Title: Uncharacterized protein (GLYMA_03G144500) in Glycine max

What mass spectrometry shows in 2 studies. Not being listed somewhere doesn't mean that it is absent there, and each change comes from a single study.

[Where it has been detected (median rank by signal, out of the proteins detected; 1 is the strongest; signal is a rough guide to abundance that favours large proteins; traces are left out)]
  radicle	no. 2100 of 3100 (1 study)

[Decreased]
  roots including hypocotyl of 4-day-old soybean seedlings, cultivar Enrei | flooding (2 days) vs non-flooded, in wild type | quantified only in WT control (n=3)
  roots including hypocotyl of 4-day-old soybean seedlings, flooding-tolerant mutant line | flooding (2 days) vs non-flooded, in mutant line | quantified only in Mutant control (n=3)